Dmel\CG9581 GH19483p, Drosophila melanogaster

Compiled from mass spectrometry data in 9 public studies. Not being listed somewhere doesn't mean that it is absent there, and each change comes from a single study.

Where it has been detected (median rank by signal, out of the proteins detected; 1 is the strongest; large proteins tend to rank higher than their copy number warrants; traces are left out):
* testis: no. 570 of 5700 (1 study)
* larva: no. 1600 of 5100 (2 studies, 780 to 2400)
* S2R+ cells: no. 1400 of 4200 (1 study)
* flight muscle: no. 1100 of 2200 (1 study)
* head: no. 2500 of 5300 (3 studies, 1300 to 3300)
* prepupa: no. 3600 of 6900 (1 study)

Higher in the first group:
* fat body of third instar Drosophila melanogaster larvae | POLγ exonuclease-deficient mtDNA mutator vs tamas wild-type control | 1.9× (n=4)

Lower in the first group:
* indirect flight muscles of adult Drosophila melanogaster | salm knockdown vs wild type | 1.4× (n=2)

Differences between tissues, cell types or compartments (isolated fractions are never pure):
* Drosophila melanogaster | jump muscle vs flight muscle | 4× lower (n=2)